== napsa – Napsin-A precursor in Danio rerio [Q6PGT7] ==

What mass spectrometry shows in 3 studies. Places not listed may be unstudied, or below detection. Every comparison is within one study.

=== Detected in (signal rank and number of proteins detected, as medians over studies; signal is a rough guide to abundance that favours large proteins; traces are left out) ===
- gastrointestinal tract; #410 of 1700 (1 study)
- sperm; #2300 of 4700 (1 study)
- PAC2 cells; #3600 of 6400 (1 study)

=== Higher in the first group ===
- day 28 (late stationary phase) vs day 4 (early exponential phase) — zebrafish PAC2 embryonic cell line cultured cells — 2x (n=3)